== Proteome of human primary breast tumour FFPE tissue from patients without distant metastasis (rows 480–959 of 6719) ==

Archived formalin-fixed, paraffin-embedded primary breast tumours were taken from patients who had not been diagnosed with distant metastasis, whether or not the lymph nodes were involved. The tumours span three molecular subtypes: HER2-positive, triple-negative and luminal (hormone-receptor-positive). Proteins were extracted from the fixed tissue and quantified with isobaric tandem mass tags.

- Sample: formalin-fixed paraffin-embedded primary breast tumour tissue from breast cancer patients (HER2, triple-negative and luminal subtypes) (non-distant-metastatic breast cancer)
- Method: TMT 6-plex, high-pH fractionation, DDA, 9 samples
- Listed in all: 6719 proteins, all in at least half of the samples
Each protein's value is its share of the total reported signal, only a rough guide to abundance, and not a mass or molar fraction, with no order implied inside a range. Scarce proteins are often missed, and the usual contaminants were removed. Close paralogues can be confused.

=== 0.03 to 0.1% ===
gene,name
ABCD3,ATP-binding cassette sub-family D member 3
ACAA2,"3-ketoacyl-CoA thiolase, mitochondrial"
ACADM,"Acyl-Coenzyme A dehydrogenase, C-4 to C-12 straight chain, isoform CRA_a"
ACAT1,"Acetyl-CoA acetyltransferase, mitochondrial"
ACIN1,Apoptotic chromatin condensation inducer in the nucleus
ACO1,Cytoplasmic aconitate hydratase
ACSL1,Long-chain-fatty-acid--CoA ligase 1
ADH5,Alcohol dehydrogenase class-3
AEBP1,Adipocyte enhancer-binding protein 1
AFG3L2,Mitochondrial inner membrane m-AAA protease component AFG3L2
AGL,Glycogen debranching enzyme
AKR1B1,Aldo-keto reductase family 1 member B1
AKR7A2,Aflatoxin B1 aldehyde reductase member 2
ALDH1A1,Aldehyde dehydrogenase 1A1
ALDH2,"Aldehyde dehydrogenase, mitochondrial"
ANXA11,Annexin A11
AP1G1,AP-1 complex subunit gamma-1
AP2M1,AP-2 complex subunit mu
AP3B1,AP-3 complex subunit beta-1
APCS,Serum amyloid P-component
APEX1,DNA repair nuclease/redox regulator APEX1
APOA4,Apolipoprotein A-IV
APRT,Adenine phosphoribosyltransferase
ARHGAP1,Rho GTPase-activating protein 1
ARHGDIA,Rho GDP-dissociation inhibitor 1
ARL6IP5,PRA1 family protein 3
ARPC5,Actin-related protein 2/3 complex subunit 5
ASAH1,Acid ceramidase
ASPH,Aspartyl/asparaginyl beta-hydroxylase
ATP13A1,Endoplasmic reticulum transmembrane helix translocase
ATP5F1C,"ATP synthase F(1) complex subunit gamma, mitochondrial"
ATP6V1B2,"V-type proton ATPase subunit B, brain isoform"
ATP6V1E1,V-type proton ATPase subunit E 1
AZGP1,Zinc-alpha-2-glycoprotein
BZW1,eIF5-mimic protein 2
CAD,Multifunctional protein CAD
CAPN2,Calpain-2 catalytic subunit
CAPNS1,Calpain small subunit 1
CAPRIN1,Caprin-1
CAT,Catalase
CBR1,Carbonyl reductase [NADPH] 1
CCAR2,Cell cycle and apoptosis regulator protein 2
CCDC124,Coiled-coil domain-containing protein 124
CHCHD3,MICOS complex subunit MIC19
CLTA,Clathrin light chain A
CNOT1,CCR4-NOT transcription complex subunit 1
CNP,"2',3'-cyclic-nucleotide 3'-phosphodiesterase"
COL2A1,Collagen alpha-1(II) chain
COL3A1,Collagen alpha-1(III) chain
COLGALT1,Procollagen galactosyltransferase 1
CORO1B,Coronin-1B
COX4I1,"Cytochrome c oxidase subunit 4 isoform 1, mitochondrial"
COX5A,"Cytochrome c oxidase subunit 5A, mitochondrial"
CP,Ceruloplasmin
CPA3,Mast cell carboxypeptidase A
CPNE3,Copine-3
CRABP2,Cellular retinoic acid-binding protein 2
CTNNB1,Catenin beta-1
CYB5R3,NADH-cytochrome b5 reductase 3
CYC1,"Cytochrome c1, heme protein, mitochondrial"
CYRIB,CYFIP-related Rac1 interactor B
DAK,Bifunctional ATP-dependent dihydroxyacetone kinase/FAD-AMP lyase (cyclizing)
DBNL,Drebrin-like protein
DCXR,L-xylulose reductase
DDOST,Dolichyl-diphosphooligosaccharide--protein glycosyltransferase 48 kDa subunit
DDX1,ATP-dependent RNA helicase DDX1
DECR1,"2,4-dienoyl-CoA reductase [(3E)-enoyl-CoA-producing], mitochondrial"
DLST,"Dihydrolipoyllysine-residue succinyltransferase component of 2-oxoglutarate dehydrogenase complex, mitochondrial"
DNAJB1,DnaJ homolog subfamily B member 1
DNM1L,Dynamin-1-like protein
DNM2,Dynamin-2
ECI1,"Enoyl-CoA delta isomerase 1, mitochondrial"
EFHD1,EF-hand domain-containing protein D1
EFTUD2,116 kDa U5 small nuclear ribonucleoprotein component
EIF2S1,Eukaryotic translation initiation factor 2 subunit 1
EIF3B,Eukaryotic translation initiation factor 3 subunit B
EIF3E,Eukaryotic translation initiation factor 3 subunit E
EIF3F,Eukaryotic translation initiation factor 3 subunit F
EIF3G,Eukaryotic translation initiation factor 3 subunit G
EIF3H,Eukaryotic translation initiation factor 3 subunit H
EIF3L,Eukaryotic translation initiation factor 3 subunit L
EIF4A2,Eukaryotic initiation factor 4A-II
EIF4H,Eukaryotic translation initiation factor 4H
EML4,Echinoderm microtubule-associated protein-like 4
EPB41L2,Band 4.1-like protein 2
ERBB2,Receptor tyrosine-protein kinase erbB-2
ERMP1,Endoplasmic reticulum metallopeptidase 1
ETFA,"Electron transfer flavoprotein subunit alpha, mitochondrial"
FBLN1,Fibulin-1
FKBP3,Peptidyl-prolyl cis-trans isomerase FKBP3
FTL,Ferritin light chain
FUBP3,Far upstream element-binding protein 3
GARS1,Glycine--tRNA ligase
GC,Vitamin D-binding protein
GNAI2,Guanine nucleotide-binding protein G(i) subunit alpha-2
GRHPR,Glyoxylate reductase/hydroxypyruvate reductase
GSPT1,Eukaryotic peptide chain release factor GTP-binding subunit ERF3A
GSS,Glutathione synthetase
GSTK1,Glutathione S-transferase kappa 1
GSTM3,Glutathione S-transferase Mu 3
GTF2I,General transcription factor II-I
H2AC4,Histone H2A type 1-B/E
H2AZ1,Histone H2A.Z
H2BC26,Histone H2B type 3-B
HADH,"Hydroxyacyl-coenzyme A dehydrogenase, mitochondrial"
HARS1,"Histidine--tRNA ligase, cytoplasmic"
HEXA,Beta-hexosaminidase
HLA-DRA,"HLA class II histocompatibility antigen, DR alpha chain"
HLA-DRB1,"HLA class II histocompatibility antigen, DRB1 beta chain"
HMGA1,High mobility group protein HMG-I/HMG-Y
HMGB1,High mobility group protein B1
HMGN2,Non-histone chromosomal protein HMG-17
HNRNPAB,Heterogeneous nuclear ribonucleoprotein A/B
HNRNPDL,Heterogeneous nuclear ribonucleoprotein D-like
HNRNPH3,Heterogeneous nuclear ribonucleoprotein H3
HNRNPR,Heterogeneous nuclear ribonucleoprotein R
HP,Haptoglobin
HSD17B10,3-hydroxyacyl-CoA dehydrogenase type-2
IARS2,"Isoleucine--tRNA ligase, mitochondrial"
IGHG2,Immunoglobulin heavy constant gamma 2
IMPDH2,Inosine-5'-monophosphate dehydrogenase 2
IQGAP2,Ras GTPase-activating-like protein IQGAP2
ITIH4,Inter-alpha-trypsin inhibitor heavy chain H4
ITPR2,"Inositol 1,4,5-trisphosphate-gated calcium channel ITPR2"
JUP,Junction plakoglobin
KARS1,Lysine--tRNA ligase
KIF5B,Kinesin-1 heavy chain
LARS1,"Leucine--tRNA ligase, cytoplasmic"
LIMA1,LIM domain and actin-binding protein 1
LMAN1,Protein ERGIC-53
LRRC47,Leucine-rich repeat-containing protein 47
LTA4H,Leukotriene A-4 hydrolase
LUC7L2,Putative RNA-binding protein Luc7-like 2
LYPLA1,Acyl-protein thioesterase 1
LYZ,Lysozyme C
MACF1,"Microtubule-actin cross-linking factor 1, isoforms 1/2/3/5"
MAGED2,Melanoma-associated antigen D2
MAOB,Amine oxidase [flavin-containing] B
MAP1S,Microtubule-associated protein 1S
MARCKS,Myristoylated alanine-rich C-kinase substrate
MCCC2,"Methylcrotonoyl-CoA carboxylase beta chain, mitochondrial"
MOGS,Mannosyl-oligosaccharide glucosidase
MT-CO2,Cytochrome c oxidase subunit 2
MTDH,Protein LYRIC
MXRA5,Matrix-remodeling-associated protein 5
MYH10,Myosin-10
NAGK,N-acetyl-D-glucosamine kinase
NANS,N-acetylneuraminate-9-phosphate synthase
NCKAP1,Nck-associated protein 1
NDUFA9,"NADH dehydrogenase [ubiquinone] 1 alpha subcomplex subunit 9, mitochondrial"
NES,Nestin
NIBAN2,Protein Niban 2
NIPSNAP1,Protein NipSnap homolog 1
NNT,"NAD(P) transhydrogenase, mitochondrial"
NUCB1,Nucleobindin-1
NUDC,Nuclear migration protein nudC
NUDT21,Cleavage and polyadenylation specificity factor subunit 5
NUP93,Nuclear pore complex protein Nup93
OAS3,2'-5'-oligoadenylate synthase 3
OAT,"Ornithine aminotransferase, mitochondrial"
OGDH,2-oxoglutarate dehydrogenase complex component E1
OLA1,Obg-like ATPase 1
OPA1,"Dynamin-like GTPase OPA1, mitochondrial"
PAICS,Bifunctional phosphoribosylaminoimidazole carboxylase/phosphoribosylaminoimidazole succinocarboxamide synthetase
PARP1,Poly [ADP-ribose] polymerase 1
PC,"Pyruvate carboxylase, mitochondrial"
PCK2,"Phosphoenolpyruvate carboxykinase [GTP], mitochondrial"
PCNA,Proliferating cell nuclear antigen
PDAP1,28 kDa heat- and acid-stable phosphoprotein
PDCD4,Programmed cell death protein 4
PDHA1,"Pyruvate dehydrogenase E1 component subunit alpha, somatic form, mitochondrial"
PHGDH,D-3-phosphoglycerate dehydrogenase
PITRM1,"Presequence protease, mitochondrial"
PLIN3,Perilipin-3
PML,Protein PML
PNN,Pinin
PNP,Purine nucleoside phosphorylase
PPA1,Inorganic pyrophosphatase
PRDX5,"Peroxiredoxin-5, mitochondrial"
PREP,Prolyl endopeptidase
PRKAR2A,cAMP-dependent protein kinase type II-alpha regulatory subunit
PSMA2,Proteasome subunit alpha type-2
PSMA5,Proteasome subunit alpha type-5
PSMB1,Proteasome subunit beta type-1
PSMB5,Proteasome subunit beta type-5
PSMC1,26S proteasome regulatory subunit 4
PSMC3,26S proteasome regulatory subunit 6A
PSMC4,26S proteasome regulatory subunit 6B
PSMC5,26S proteasome regulatory subunit 8
PSMC6,26S protease regulatory subunit 10B
PSMD11,26S proteasome non-ATPase regulatory subunit 11
PSMD13,26S proteasome non-ATPase regulatory subunit 13
PSMD2,26S proteasome non-ATPase regulatory subunit 2
PSMD5,26S proteasome non-ATPase regulatory subunit 5
PSME2,Proteasome activator complex subunit 2
PSPC1,Paraspeckle component 1
PUF60,Poly(U)-binding-splicing factor PUF60
RAB14,Ras-related protein Rab-14
RAB1B,Ras-related protein Rab-1B
RAB6A,Ras-related protein Rab-6A
RAB8A,Ras-related protein Rab-8A
RAD23B,UV excision repair protein RAD23 homolog B
RBM3,RNA-binding protein 3
RNH1,Ribonuclease inhibitor
RNPEP,Aminopeptidase B
RO60,RNA-binding protein RO60
RPA1,Replication protein A 70 kDa DNA-binding subunit
RPL10,60S ribosomal protein L10
RPL11,Large ribosomal subunit protein uL5
RPL14,Large ribosomal subunit protein eL14
RPL19,Large ribosomal subunit protein eL19
RPL22,Large ribosomal subunit protein eL22
RPL30,Large ribosomal subunit protein eL30
RPL32,60S ribosomal protein L32
RPL36,Large ribosomal subunit protein eL36
RPL9,Large ribosomal subunit protein uL6
RPN2,Dolichyl-diphosphooligosaccharide--protein glycosyltransferase subunit 2
RPS14,Small ribosomal subunit protein uS11
RPS15,40S ribosomal protein S15
RPS21,Small ribosomal subunit protein eS21
RPS23,Small ribosomal subunit protein uS12
RPS24,Small ribosomal subunit protein eS24
RPS28,Small ribosomal subunit protein eS28
RUVBL1,RuvB-like 1
RUVBL2,RuvB-like 2
S100A13,Protein S100-A13
SAFB,Scaffold attachment factor B1
SAP18,Histone deacetylase complex subunit SAP18
SCP2,Sterol carrier protein 2
SDHA,"Succinate dehydrogenase [ubiquinone] flavoprotein subunit, mitochondrial"
SDHB,"Succinate dehydrogenase [ubiquinone] iron-sulfur subunit, mitochondrial"
SEC23A,Protein transport protein Sec23A
SEC24C,Protein transport protein Sec24C
SEC61A1,Protein transport protein Sec61 subunit alpha isoform 1
SERPINF1,Pigment epithelium-derived factor
SET,Protein SET
SF3A1,Splicing factor 3A subunit 1
SHMT2,"Serine hydroxymethyltransferase, mitochondrial"
SLC25A13,"Electrogenic aspartate/glutamate antiporter SLC25A13, mitochondrial"
SNRNP70,U1 small nuclear ribonucleoprotein 70 kDa
SNRPA,U1 small nuclear ribonucleoprotein A
SNX2,Sorting nexin-2
SNX6,Sorting nexin-6
SOD1,Superoxide dismutase [Cu-Zn]
SORD,Sorbitol dehydrogenase
SRI,Sorcin
SRP68,Signal recognition particle subunit SRP68
SRRM2,Serine/arginine repetitive matrix protein 2
SRSF4,Serine/arginine-rich splicing factor 4
SRSF6,Serine/arginine-rich splicing factor 6
STMN1,Stathmin
STOM,Stomatin
STT3A,Dolichyl-diphosphooligosaccharide--protein glycosyltransferase subunit STT3A
TFAM,"Transcription factor A, mitochondrial"
TFG,Protein TFG
TGM2,Protein-glutamine gamma-glutamyltransferase 2
TMED10,Transmembrane emp24 domain-containing protein 10
TMEM43,Transmembrane protein 43
TOMM70,Mitochondrial import receptor subunit TOM70
TPP1,Tripeptidyl-peptidase 1
TPT1,Translationally-controlled tumor protein
TXN,Thioredoxin
TXNDC5,Thioredoxin domain-containing protein 5
UBR4,E3 ubiquitin-protein ligase UBR4
UFL1,E3 UFM1-protein ligase 1
UPF1,Regulator of nonsense transcripts 1
UQCRB,Cytochrome b-c1 complex subunit 7
UQCRFS1,"Cytochrome b-c1 complex subunit Rieske, mitochondrial"
USP9X,Ubiquitin carboxyl-terminal hydrolase 9X
VAPA,Vesicle-associated membrane protein-associated protein A
VAT1,Synaptic vesicle membrane protein VAT-1 homolog
VPS35,Vacuolar protein sorting-associated protein 35
WARS1,"Tryptophan--tRNA ligase, cytoplasmic"
XPO1,Exportin-1
XRN2,5'-3' exoribonuclease 2
YARS1,"Tyrosine--tRNA ligase, cytoplasmic"
YBX1,Y-box-binding protein 1
YWHAG,14-3-3 protein gamma
YWHAH,14-3-3 protein eta

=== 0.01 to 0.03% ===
symbol,description
A0A096LPI6,Uncharacterized protein
A1BG,Alpha-1B-glycoprotein
ABCE1,ATP-binding cassette sub-family E member 1
ABCF1,ATP-binding cassette sub-family F member 1
ACTR1A,Alpha-centractin
AK1,Adenylate kinase isoenzyme 1
AK4,"Adenylate kinase 4, mitochondrial"
ALDH16A1,Aldehyde dehydrogenase family 16 member A1
ALDH1B1,"Aldehyde dehydrogenase X, mitochondrial"
ALDH4A1,"Delta-1-pyrroline-5-carboxylate dehydrogenase, mitochondrial"
ALYREF,THO complex subunit 4
ANPEP,Aminopeptidase N
ANXA3,Annexin A3
APEH,Acylamino-acid-releasing enzyme
API5,Apoptosis inhibitor 5
APOL2,Apolipoprotein L2
ARF4,ADP-ribosylation factor 4
ARHGDIB,Rho GDP-dissociation inhibitor 2
ARHGEF1,Rho guanine nucleotide exchange factor 1
ARPC3,Actin-related protein 2/3 complex subunit 3
ASS1,Argininosuccinate synthase
ATAD3A,ATPase family AAA domain-containing protein 3A
ATL3,Atlastin-3
ATP5PD,"ATP synthase peripheral stalk subunit d, mitochondrial"
BLVRA,Biliverdin reductase A
BLVRB,Flavin reductase (NADPH)
BTF3,Transcription factor BTF3
CA1,Carbonic anhydrase 1
CD74,HLA class II histocompatibility antigen gamma chain
CHD4,Chromodomain-helicase-DNA-binding protein 4
CILP,Cartilage intermediate layer protein 1
CNN3,Calponin-3
COL6A6,Collagen alpha-6(VI) chain
COPS4,COP9 signalosome complex subunit 4
CPT2,"Carnitine O-palmitoyltransferase 2, mitochondrial"
CRAT,Carnitine O-acetyltransferase
CRYAB,Alpha-crystallin B chain
CRYZ,Quinone oxidoreductase
CSDE1,Cold shock domain-containing protein E1
CTNND1,Catenin delta-1
CUL4B,Cullin-4B
CYB5R1,NADH-cytochrome b5 reductase 1
DBI,Acyl-CoA-binding protein
DCTN2,Dynactin subunit 2
DDX46,Probable ATP-dependent RNA helicase DDX46
DNAJC13,DnaJ homolog subfamily C member 13
DNPEP,Aspartyl aminopeptidase
EEF1B2,Elongation factor 1-beta
EHD2,EH domain-containing protein 2
EHD4,EH domain-containing protein 4
EIF1AY,"Eukaryotic translation initiation factor 1A, Y-chromosomal"
EIF3D,Eukaryotic translation initiation factor 3 subunit D
EIF4G2,Eukaryotic translation initiation factor 4 gamma 2
ENAH,Protein enabled homolog
ERAP1,Endoplasmic reticulum aminopeptidase 1
ERP29,Endoplasmic reticulum resident protein 29
ERP44,Endoplasmic reticulum resident protein 44
ESYT2,Extended synaptotagmin-2
EWSR1,RNA-binding protein EWS
FABP7,"Fatty acid-binding protein, brain"
FAM120A,Constitutive coactivator of PPAR-gamma-like protein 1
FARSB,Phenylalanine--tRNA ligase beta subunit
FBL,rRNA 2'-O-methyltransferase fibrillarin
FBLN2,Fibulin-2
FBP1,"Fructose-1,6-bisphosphatase 1"
FERMT3,Fermitin family homolog 3
FKBP5,Peptidyl-prolyl cis-trans isomerase FKBP5
FUS,RNA-binding protein FUS
FXR1,RNA-binding protein FXR1
G3BP1,Ras GTPase-activating protein-binding protein 1
GBP2,Guanylate-binding protein 2
GLB1,Beta-galactosidase
GMDS,"GDP-mannose 4,6 dehydratase"
GNAS,Guanine nucleotide-binding protein G(s) subunit alpha isoforms XLas
GOT1,"Aspartate aminotransferase, cytoplasmic"
GPX3,Glutathione peroxidase 3
GRB2,Growth factor receptor-bound protein 2
GSTO1,Glutathione S-transferase omega-1
H1-0,Histone H1.0
H1-4,Histone H1.4
HCFC1,HCF N-terminal chain 5
HLA-B,"HLA class I histocompatibility antigen, B alpha chain"
HMGN1,Non-histone chromosomal protein HMG-14
HNRNPF,Heterogeneous nuclear ribonucleoprotein F
HNRNPH2,Heterogeneous nuclear ribonucleoprotein H2
HNRNPUL1,Heterogeneous nuclear ribonucleoprotein U-like protein 1
HRG,Histidine-rich glycoprotein
HSPH1,Heat shock protein 105 kDa
IGHG3,Ig gamma-3 chain C region
IGKV3-20,Immunoglobulin kappa variable 3-20
ILK,Scaffold protein ILK
IPO5,Importin-5
IPO9,Importin-9
ITGB1,Integrin beta-1
KHDRBS1,"KH domain-containing, RNA-binding, signal transduction-associated protein 1"
KIAA0368,Proteasome-associated protein ECM29 homolog
LARP1,La-related protein 1
LETM1,Mitochondrial proton/calcium exchanger protein
LMAN2,Vesicular integral-membrane protein VIP36
LONP1,"Lon protease homolog, mitochondrial"
LRRC59,Leucine-rich repeat-containing protein 59
LYPLA2,Acyl-protein thioesterase 2
MACROH2A1,Core histone macro-H2A.1
MAN2B1,Lysosomal alpha-mannosidase
MAP2K2,Dual specificity mitogen-activated protein kinase kinase 2
MAPK1,Mitogen-activated protein kinase 1
MAPK3,Mitogen-activated protein kinase 3
MARS1,"Methionine--tRNA ligase, cytoplasmic"
MAT2A,S-adenosylmethionine synthase isoform type-2
ME2,"NAD-dependent malic enzyme, mitochondrial"
MLEC,Malectin
MTA2,Metastasis-associated protein MTA2
MYH14,Myosin-14
MYO1D,Unconventional myosin-Id
NAPA,Alpha-soluble NSF attachment protein
NSFL1C,NSFL1 cofactor p47
NSUN2,RNA cytosine C(5)-methyltransferase NSUN2
OPLAH,5-oxoprolinase
OSBP,Oxysterol-binding protein 1
PCCA,"Propionyl-CoA carboxylase alpha chain, mitochondrial"
PCMT1,Protein-L-isoaspartate O-methyltransferase
PDLIM5,PDZ and LIM domain protein 5
PFKP,"ATP-dependent 6-phosphofructokinase, platelet type"
PGLS,6-phosphogluconolactonase
PGM3,Phosphoacetylglucosamine mutase
PLIN1,Perilipin-1
PNPT1,"Polyribonucleotide nucleotidyltransferase 1, mitochondrial"
PPL,Periplakin
PPP1R7,Protein phosphatase 1 regulatory subunit 7
PPP2R4,Serine/threonine-protein phosphatase 2A activator
PRDX4,Peroxiredoxin-4
PRKACA,cAMP-dependent protein kinase catalytic subunit alpha
PRKAR1A,cAMP-dependent protein kinase type I-alpha regulatory subunit
PRPF6,Pre-mRNA-processing factor 6
PRRC2C,Protein PRRC2C
PSMA4,Proteasome subunit alpha type-4
PSMA7,Proteasome subunit alpha type-7
PSMB2,Proteasome subunit beta type-2
PSMB9,Proteasome subunit beta type-9
PSMD1,26S proteasome non-ATPase regulatory subunit 1
PTPN6,Tyrosine-protein phosphatase non-receptor type 6
PYCARD,Apoptosis-associated speck-like protein containing a CARD
QSOX1,Sulfhydryl oxidase 1
RAP1B,Ras-related protein Rap-1b
RBBP7,Histone-binding protein RBBP7
RBM39,RNA-binding protein 39
RCC2,Protein RCC2
RCN1,Reticulocalbin-1
RDX,Radixin
RPL29,Large ribosomal subunit protein eL29
RPL36A,60S ribosomal protein L36a
RPL37,Large ribosomal subunit protein eL37
RTN4,Reticulon-4
RTRAF,"RNA transcription, translation and transport factor protein"
S100A4,Protein S100-A4
S100A9,Protein S100-A9
SAA2-SAA4,Protein SAA2-SAA4
SAE1,SUMO-activating enzyme subunit 1
SAR1A,Small COPII coat GTPase SAR1A
SARS,"Serine--tRNA ligase, cytoplasmic"
SART3,"Spliceosome associated factor 3, U4/U6 recycling protein"
SCRIB,Protein scribble homolog
SEC16A,Protein transport protein Sec16A
SEC63,Translocation protein SEC63 homolog
SFXN1,Sideroflexin-1
SHTN1,Shootin-1
SLC25A1,"Tricarboxylate transport protein, mitochondrial"
SLC25A11,Mitochondrial 2-oxoglutarate/malate carrier protein
SNRPD2,Small nuclear ribonucleoprotein Sm D2
SRP14,Signal recognition particle 14 kDa protein
SRP54,Signal recognition particle subunit SRP54
SRP72,Signal recognition particle subunit SRP72
SRPRA,Signal recognition particle receptor subunit alpha
SRRT,Serrate RNA effector molecule homolog
SRSF7,Serine/arginine-rich splicing factor 7
STARD10,PCTP-like protein
STAU1,Double-stranded RNA-binding protein Staufen homolog 1
SUCLA2,"Succinate--CoA ligase [ADP-forming] subunit beta, mitochondrial"
TAF15,TATA-binding protein-associated factor 2N
TBCA,Tubulin-specific chaperone A
TFRC,Transferrin receptor protein 1
THRAP3,Thyroid hormone receptor-associated protein 3
TLN2,Talin-2
TMEM109,Voltage-gated monoatomic cation channel TMEM109
TMPO,"Lamina-associated polypeptide 2, isoforms beta/gamma"
TPD52,Tumor protein D52
TRIM25,E3 ubiquitin/ISG15 ligase TRIM25
TSN,Translin
TTR,Transthyretin
TWF2,Twinfilin-2
U2AF2,Splicing factor U2AF 65 kDa subunit
UBAP2L,Ubiquitin-associated protein 2-like
UBE2N,Ubiquitin-conjugating enzyme E2 N
USP14,Ubiquitin carboxyl-terminal hydrolase 14
VAPB,Vesicle-associated membrane protein-associated protein B/C
VASP,Vasodilator-stimulated phosphoprotein
VPS13C,Intermembrane lipid transfer protein VPS13C
VTN,Vitronectin
VWF,von Willebrand factor
YWHAQ,14-3-3 protein theta
ZYX,Zyxin